# Oryza sativa Os02g0302200 – Os02g0302200 protein

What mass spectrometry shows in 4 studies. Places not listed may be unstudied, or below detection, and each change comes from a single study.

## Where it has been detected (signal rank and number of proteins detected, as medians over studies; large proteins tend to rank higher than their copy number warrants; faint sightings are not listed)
* leaf: no. 2400 of 7500 (3 studies, 2000 to 2900)
* seedling: no. 2100 of 4200 (1 study)

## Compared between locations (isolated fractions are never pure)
* seed vs leaf [Oryza sativa]: 6.3-fold lower (n=3)